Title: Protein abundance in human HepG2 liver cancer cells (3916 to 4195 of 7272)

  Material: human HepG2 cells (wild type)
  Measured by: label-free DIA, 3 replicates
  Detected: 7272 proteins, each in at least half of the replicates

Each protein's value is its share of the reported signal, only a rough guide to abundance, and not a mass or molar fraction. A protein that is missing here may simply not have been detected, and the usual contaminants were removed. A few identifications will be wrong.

  DUSP11 RNA/RNP complex-1-interacting phosphatase; 17 ppm
  RNF213 E3 ubiquitin-protein ligase RNF213; 17 ppm
  LCLAT1 Lysocardiolipin acyltransferase 1; 17 ppm
  SCAF4 SR-related and CTD-associated factor 4; 17 ppm
  DBT Lipoamide acyltransferase component of branched-chain alpha-keto acid dehydrogenase complex, mitochondrial; 17 ppm
  BRD3 Bromodomain-containing protein 3; 17 ppm
  RDH11 Retinol dehydrogenase 11; 17 ppm
  CASK Peripheral plasma membrane protein CASK; 17 ppm
  AGPS Alkyldihydroxyacetonephosphate synthase, peroxisomal; 17 ppm
  CASP6 Caspase-6; 17 ppm
  HAUS8 HAUS augmin-like complex subunit 8; 17 ppm
  CTSH Cathepsin H; 17 ppm
  RAB11FIP1 Rab11 family-interacting protein 1; 17 ppm
  TMEM230 Transmembrane protein 230; 17 ppm
  KIF1B Kinesin-like protein KIF1B; 17 ppm
  SUZ12 Polycomb protein SUZ12; 16 ppm
  VPS28 Vacuolar protein sorting-associated protein 28 homolog; 16 ppm
  CALCOCO2 Calcium-binding and coiled-coil domain-containing protein 2; 16 ppm
  RABGEF1 Rab5 GDP/GTP exchange factor; 16 ppm
  RRAS2 Ras-related protein R-Ras2; 16 ppm
  ATG101 Autophagy-related protein 101; 16 ppm
  PPP2R5E Serine/threonine-protein phosphatase 2A 56 kDa regulatory subunit epsilon isoform; 16 ppm
  SH3BP1 SH3 domain-binding protein 1; 16 ppm
  PUM2 Pumilio homolog 2; 16 ppm
  MED1 Mediator of RNA polymerase II transcription subunit 1; 16 ppm
  SUOX Sulfite oxidase, mitochondrial; 16 ppm
  NPC1 NPC intracellular cholesterol transporter 1; 16 ppm
  TMED1 Transmembrane emp24 domain-containing protein 1; 16 ppm
  MARK3 MAP/microtubule affinity-regulating kinase 3; 16 ppm
  PDCD4 Programmed cell death protein 4; 16 ppm
  DAPK3 Death-associated protein kinase 3; 16 ppm
  COMMD10 COMM domain-containing protein 10; 16 ppm
  COMMD4 COMM domain-containing protein 4; 16 ppm
  MAN2A1 Alpha-mannosidase 2; 16 ppm
  TMEM205 Transmembrane protein 205; 16 ppm
  JAG1 Protein jagged-1; 16 ppm
  MED19 Mediator of RNA polymerase II transcription subunit 19; 16 ppm
  ANKRD54 Ankyrin repeat domain-containing protein 54; 16 ppm
  NME6 Nucleoside diphosphate kinase 6; 16 ppm
  AZI2 5-azacytidine-induced protein 2; 16 ppm
  ITPR2 Inositol 1,4,5-trisphosphate-gated calcium channel ITPR2; 16 ppm
  WASL Actin nucleation-promoting factor WASL; 16 ppm
  TSC2 Tuberin; 16 ppm
  PHKG2 Phosphorylase b kinase gamma catalytic chain, liver/testis isoform; 16 ppm
  HACL1 2-hydroxyacyl-CoA lyase 1; 16 ppm
  MGAT2 Alpha-1,6-mannosyl-glycoprotein 2-beta-N-acetylglucosaminyltransferase; 16 ppm
  ARFRP1 ADP-ribosylation factor-related protein 1; 16 ppm
  FBXW8 F-box/WD repeat-containing protein 8; 16 ppm, seen in 2 of 3
  CUL4A Cullin-4A; 16 ppm
  RAB5B Ras-related protein Rab-5B; 16 ppm
  WIZ WIZ zinc finger; 16 ppm
  POLR1B DNA-directed RNA polymerase I subunit RPA2; 16 ppm
  KANSL1 KAT8 regulatory NSL complex subunit 1; 16 ppm
  EXOC1 Exocyst complex component 1; 16 ppm
  STK3 Serine/threonine-protein kinase 3; 16 ppm
  CHAMP1 Chromosome alignment-maintaining phosphoprotein 1; 16 ppm
  PRKCZ Protein kinase C zeta type; 16 ppm
  TMEM59 Transmembrane protein 59; 16 ppm
  COQ7 NADPH-dependent 3-demethoxyubiquinone 3-hydroxylase, mitochondrial; 16 ppm
  SAA4 Serum amyloid A-4 protein; 16 ppm
  SREBF1 Sterol regulatory element-binding protein 1; 16 ppm
  CCDC59 Thyroid transcription factor 1-associated protein 26; 16 ppm
  SLC2A1 Solute carrier family 2, facilitated glucose transporter member 1; 16 ppm
  DUS1L tRNA-dihydrouridine(16/17) synthase [NAD(P)(+)]-like; 16 ppm
  DNAJC21 DnaJ homolog subfamily C member 21; 16 ppm
  SHFL Shiftless antiviral inhibitor of ribosomal frameshifting protein; 16 ppm
  XPOT Exportin-T; 16 ppm
  ZNF451 E3 SUMO-protein ligase ZNF451; 16 ppm
  SIRT6 NAD-dependent protein deacylase sirtuin-6; 16 ppm
  MGST2 Microsomal glutathione S-transferase 2; 16 ppm
  KIF20A Kinesin-like protein KIF20A; 16 ppm
  TAF6 Transcription initiation factor TFIID subunit 6; 16 ppm
  MAP2K7 Dual specificity mitogen-activated protein kinase kinase 7; 16 ppm
  ACBD5 Acyl-CoA-binding domain-containing protein 5; 16 ppm
  POU2F1 POU domain, class 2, transcription factor 1; 16 ppm
  SUPT7L STAGA complex 65 subunit gamma; 16 ppm
  GLT8D1 Glycosyltransferase 8 domain-containing protein 1; 16 ppm
  MIER1 Mesoderm induction early response protein 1; 16 ppm
  PRIM2 DNA primase large subunit; 16 ppm
  LACTB Serine beta-lactamase-like protein LACTB, mitochondrial; 16 ppm
  HEATR3 HEAT repeat-containing protein 3; 16 ppm
  FAM210A Protein FAM210A; 16 ppm
  RRP36 Ribosomal RNA processing protein 36 homolog; 16 ppm
  TRMT61A tRNA (adenine(58)-N(1))-methyltransferase catalytic subunit TRMT61A; 16 ppm
  NUSAP1 Nucleolar and spindle-associated protein 1; 16 ppm
  ASAP3 Arf-GAP with SH3 domain, ANK repeat and PH domain-containing protein 3; 16 ppm
  USP9X Ubiquitin carboxyl-terminal hydrolase 9X; 16 ppm
  C6orf47 Uncharacterized protein C6orf47; 16 ppm
  COQ9 Ubiquinone biosynthesis protein COQ9, mitochondrial; 16 ppm
  GARS1 Glycine--tRNA ligase; 16 ppm
  ZNF384 Zinc finger protein 384; 16 ppm
  OTUD6B Deubiquitinase OTUD6B; 16 ppm
  UBE2S Ubiquitin-conjugating enzyme E2 S; 16 ppm
  INO80E INO80 complex subunit E; 16 ppm
  NSRP1 Nuclear speckle splicing regulatory protein 1; 16 ppm
  DCP1A mRNA-decapping enzyme 1A; 16 ppm
  STX16 Syntaxin-16; 16 ppm
  MGAT1 Alpha-1,3-mannosyl-glycoprotein 2-beta-N-acetylglucosaminyltransferase; 16 ppm
  NSUN6 tRNA (cytosine(72)-C(5))-methyltransferase NSUN6; 16 ppm
  TMED4 Transmembrane emp24 domain-containing protein 4; 16 ppm
  CYREN Cell cycle regulator of non-homologous end joining; 16 ppm
  PRPSAP2 Phosphoribosyl pyrophosphate synthase-associated protein 2; 16 ppm
  UBE4B Ubiquitin conjugation factor E4 B; 16 ppm
  RELN Reelin; 16 ppm
  GOLGA5 Golgin subfamily A member 5; 16 ppm
  POLR3E DNA-directed RNA polymerase III subunit RPC5; 16 ppm
  SOX9 Transcription factor SOX-9; 16 ppm
  POLR3K DNA-directed RNA polymerase III subunit RPC10; 16 ppm
  MED22 Mediator of RNA polymerase II transcription subunit 22; 16 ppm
  TOP3A DNA topoisomerase 3-alpha; 16 ppm
  GDPD3 Lysophospholipase D GDPD3; 16 ppm
  KMT2D Histone-lysine N-methyltransferase 2D; 16 ppm
  NOM1 Nucleolar MIF4G domain-containing protein 1; 16 ppm
  CLP1 Polyribonucleotide 5'-hydroxyl-kinase Clp1; 16 ppm
  ANXA9 Annexin A9; 16 ppm
  FERMT1 Fermitin family homolog 1; 16 ppm
  CHAF1A Chromatin assembly factor 1 subunit A; 16 ppm
  CHST14 Carbohydrate sulfotransferase 14; 16 ppm
  NOPCHAP1 NOP protein chaperone 1; 16 ppm
  POLR3D DNA-directed RNA polymerase III subunit RPC4; 16 ppm
  ATRAID All-trans retinoic acid-induced differentiation factor; 16 ppm
  VPS25 Vacuolar protein-sorting-associated protein 25; 16 ppm
  PMM1 Phosphomannomutase 1; 16 ppm
  RAD51AP1 RAD51-associated protein 1; 16 ppm
  TMEM30A Cell cycle control protein 50A; 16 ppm
  MFN1 Mitofusin-1; 16 ppm
  NOA1 Nitric oxide-associated protein 1; 16 ppm
  FNBP1 Formin-binding protein 1; 16 ppm
  CIT Citron Rho-interacting kinase; 15 ppm
  AP1AR AP-1 complex-associated regulatory protein; 15 ppm
  CMAS N-acylneuraminate cytidylyltransferase; 15 ppm
  OGA Protein O-GlcNAcase; 15 ppm
  SPEN Msx2-interacting protein; 15 ppm
  PM20D2 Xaa-Arg dipeptidase; 15 ppm
  SLC19A1 Reduced folate transporter; 15 ppm
  TAMM41 Phosphatidate cytidylyltransferase, mitochondrial; 15 ppm
  RPS19BP1 Active regulator of SIRT1; 15 ppm
  SRPK2 SRSF protein kinase 2; 15 ppm
  ZNF652 Zinc finger protein 652; 15 ppm
  VWA8 von Willebrand factor A domain-containing protein 8; 15 ppm
  ABHD11 sn-1-specific diacylglycerol lipase ABHD11; 15 ppm
  SCYL2 SCY1-like protein 2; 15 ppm
  KAT6A Histone acetyltransferase KAT6A; 15 ppm
  BABAM2 BRISC and BRCA1-A complex member 2; 15 ppm
  GGH Gamma-glutamyl hydrolase; 15 ppm
  HPN Serine protease hepsin; 15 ppm
  NVL Nuclear valosin-containing protein-like; 15 ppm
  LIME1 Lck-interacting transmembrane adapter 1; 15 ppm
  PWP2 Periodic tryptophan protein 2 homolog; 15 ppm
  EIPR1 EARP and GARP complex-interacting protein 1; 15 ppm
  NFKB2 Nuclear factor NF-kappa-B p100 subunit; 15 ppm
  YIF1A Protein YIF1A; 15 ppm
  ACAD11 Acyl-CoA dehydrogenase family member 11; 15 ppm
  PLEKHF1 Pleckstrin homology domain-containing family F member 1; 15 ppm
  NSD2 Histone-lysine N-methyltransferase NSD2; 15 ppm
  CLPTM1 Putative lipid scramblase CLPTM1; 15 ppm
  BOLA1 BolA-like protein 1; 15 ppm
  PPP1R10 Serine/threonine-protein phosphatase 1 regulatory subunit 10; 15 ppm
  CADM4 Cell adhesion molecule 4; 15 ppm
  ACOX2 Peroxisomal acyl-coenzyme A oxidase 2; 15 ppm
  LZTS2 Leucine zipper putative tumor suppressor 2; 15 ppm
  PATL1 Protein PAT1 homolog 1; 15 ppm
  REL Proto-oncogene c-Rel; 15 ppm
  LRRC20 Leucine-rich repeat-containing protein 20; 15 ppm
  DCUN1D1 DCN1-like protein 1; 15 ppm
  CEBPB CCAAT/enhancer-binding protein beta; 15 ppm
  SLC7A5 Large neutral amino acids transporter small subunit 1; 15 ppm
  MYD88 Myeloid differentiation primary response protein MyD88; 15 ppm
  NDUFAB1 Acyl carrier protein, mitochondrial; 15 ppm
  EP300 Histone acetyltransferase p300; 15 ppm
  WDR83 WD repeat domain-containing protein 83; 15 ppm
  STXBP6 Syntaxin-binding protein 6; 15 ppm
  SNRNP48 U11/U12 small nuclear ribonucleoprotein 48 kDa protein; 15 ppm
  ACD Adrenocortical dysplasia protein homolog; 15 ppm
  AARSD1 Alanyl-tRNA editing protein Aarsd1; 15 ppm
  ACY3 N-acyl-aromatic-L-amino acid amidohydrolase (carboxylate-forming); 15 ppm
  TRRAP Transformation/transcription domain-associated protein; 15 ppm
  HAAO 3-hydroxyanthranilate 3,4-dioxygenase; 15 ppm
  YIPF3 Protein YIPF3; 15 ppm
  DGKK Diacylglycerol kinase kappa; 15 ppm
  KIAA0319L Dyslexia-associated protein KIAA0319-like protein; 15 ppm
  GNAQ Guanine nucleotide-binding protein G(q) subunit alpha; 15 ppm
  GPATCH11 G patch domain-containing protein 11; 15 ppm
  LIN7A Protein lin-7 homolog A; 15 ppm
  MOB1A MOB kinase activator 1A; 15 ppm
  SCAF1 Splicing factor, arginine/serine-rich 19; 15 ppm
  ANO6 Anoctamin-6; 15 ppm
  RPS6KB2 Ribosomal protein S6 kinase beta-2; 15 ppm
  EXOC6B Exocyst complex component 6B; 15 ppm
  KIF16B Kinesin-like protein KIF16B; 15 ppm
  EIF1B Eukaryotic translation initiation factor 1b; 15 ppm
  RABGAP1 Rab GTPase-activating protein 1; 15 ppm
  NAT14 Probable N-acetyltransferase 14; 15 ppm
  STAU2 Double-stranded RNA-binding protein Staufen homolog 2; 15 ppm
  RNF126 E3 ubiquitin-protein ligase RNF126; 15 ppm
  GIT1 ARF GTPase-activating protein GIT1; 15 ppm
  HINT3 Adenosine 5'-monophosphoramidase HINT3; 15 ppm
  B4E1Z4 Complement C2; 15 ppm
  CNNM3 Metal transporter CNNM3; 15 ppm
  GLE1 mRNA export factor GLE1; 15 ppm
  RNF25 E3 ubiquitin-protein ligase RNF25; 15 ppm
  FBLN1 Fibulin-1; 15 ppm
  BUD13 BUD13 homolog; 15 ppm
  MAD2L1 Mitotic spindle assembly checkpoint protein MAD2A; 15 ppm
  CYP4F3 Cytochrome P450 4F3; 15 ppm
  VPS11 Vacuolar protein sorting-associated protein 11 homolog; 15 ppm
  ATPAF1 ATP synthase mitochondrial F1 complex assembly factor 1; 15 ppm
  PLK1 Serine/threonine-protein kinase PLK1; 15 ppm
  PPP1R21 Protein phosphatase 1 regulatory subunit 21; 15 ppm
  CCDC85C Coiled-coil domain-containing protein 85C; 15 ppm
  EEPD1 Endonuclease/exonuclease/phosphatase family domain-containing protein 1; 15 ppm
  DYNLL2 Dynein light chain 2, cytoplasmic; 15 ppm
  PTPRA Receptor-type tyrosine-protein phosphatase alpha; 15 ppm
  SIN3A Paired amphipathic helix protein Sin3a; 15 ppm
  ANKRD39 Ankyrin repeat domain-containing protein 39; 15 ppm
  ARID3B AT-rich interactive domain-containing protein 3B; 15 ppm
  MOCOS Molybdenum cofactor sulfurase; 15 ppm
  YIPF4 Protein YIPF4; 15 ppm
  KHDC4 KH homology domain-containing protein 4; 15 ppm
  hCG_2043426 RNA helicase; 15 ppm
  RPUSD4 Pseudouridylate synthase RPUSD4, mitochondrial; 15 ppm
  SHARPIN Sharpin; 15 ppm
  ELF1 ETS-related transcription factor Elf-1; 15 ppm
  FMC1 Protein FMC1 homolog; 15 ppm
  MAP7D2 MAP7 domain-containing protein 2; 15 ppm
  PPP2CB Serine/threonine-protein phosphatase 2A catalytic subunit beta isoform; 15 ppm
  IRS1 Insulin receptor substrate 1; 15 ppm
  POLR1F DNA-directed RNA polymerase I subunit RPA43; 15 ppm
  PELP1 Proline-, glutamic acid- and leucine-rich protein 1; 15 ppm
  PTOV1 Prostate tumor-overexpressed gene 1 protein; 15 ppm
  PDPR Pyruvate dehydrogenase phosphatase regulatory subunit, mitochondrial; 15 ppm
  GSDMD Gasdermin-D; 15 ppm
  MAP2K1 Dual specificity mitogen-activated protein kinase kinase 1; 15 ppm
  TIMM21 Mitochondrial import inner membrane translocase subunit Tim21; 14 ppm
  ASCC2 Activating signal cointegrator 1 complex subunit 2; 14 ppm
  HEATR5A HEAT repeat-containing protein 5A; 14 ppm
  ZNF217 Zinc finger protein 217; 14 ppm
  ARL6IP6 ADP-ribosylation factor-like protein 6-interacting protein 6; 14 ppm
  LRCH3 DISP complex protein LRCH3; 14 ppm
  RSRC1 Serine/Arginine-related protein 53; 14 ppm
  ELP2 Elongator complex protein 2; 14 ppm
  GTPBP3 5-taurinomethyluridine-[tRNA] synthase subunit GTPB3, mitochondrial; 14 ppm
  CNOT7 CCR4-NOT transcription complex subunit 7; 14 ppm
  FBXL15 F-box/LRR-repeat protein 15; 14 ppm
  NECAP1 Adaptin ear-binding coat-associated protein 1; 14 ppm, seen in 2 of 3
  NDUFAF8 NADH dehydrogenase [ubiquinone] 1 alpha subcomplex assembly factor 8; 14 ppm
  INTS13 Integrator complex subunit 13; 14 ppm
  RAB11FIP3 Rab11 family-interacting protein 3; 14 ppm
  STRN4 Striatin-4; 14 ppm
  MVB12B Multivesicular body subunit 12B; 14 ppm
  ZWILCH Protein zwilch homolog; 14 ppm
  PPP1R9B Neurabin-2; 14 ppm
  TBL3 Transducin beta-like protein 3; 14 ppm
  MBLAC2 Acyl-coenzyme A thioesterase MBLAC2; 14 ppm
  BOLA3 BolA-like protein 3; 14 ppm
  HMMR Hyaluronan mediated motility receptor; 14 ppm
  DBR1 Lariat debranching enzyme; 14 ppm
  C1orf50 Uncharacterized protein C1orf50; 14 ppm
  ARL1 ADP-ribosylation factor-like protein 1; 14 ppm
  BLTP3A Bridge-like lipid transfer protein family member 3A; 14 ppm
  DCAF16 DDB1- and CUL4-associated factor 16; 14 ppm
  HLTF Helicase-like transcription factor; 14 ppm
  ASAP2 Arf-GAP with SH3 domain, ANK repeat and PH domain-containing protein 2; 14 ppm
  LRRC1 Leucine-rich repeat-containing protein 1; 14 ppm
  BRAT1 Integrator complex assembly factor BRAT1; 14 ppm
  POP4 Ribonuclease P protein subunit p29; 14 ppm
  SLC35F6 Solute carrier family 35 member F6; 14 ppm
  SYNE3 Nesprin-3; 14 ppm
  TSC22D2 TSC22 domain family protein 2; 14 ppm
  SOWAHC Ankyrin repeat domain-containing protein SOWAHC; 14 ppm
  ARL6IP1 ADP-ribosylation factor-like protein 6-interacting protein 1; 14 ppm
  DSC2 Desmocollin-2; 14 ppm
  DNLZ DNL-type zinc finger protein; 14 ppm
  DNAJC16 DnaJ homolog subfamily C member 16; 14 ppm
  ARMC8 Armadillo repeat-containing protein 8; 14 ppm
  PRODH2 Hydroxyproline dehydrogenase; 14 ppm
  DNAJC15 DnaJ homolog subfamily C member 15; 14 ppm
  ZFP91 E3 ubiquitin-protein ligase ZFP91; 14 ppm
  VMA12 Vacuolar ATPase assembly protein VMA12; 14 ppm
  FSAF1 40S small subunit processome assembly factor 1; 14 ppm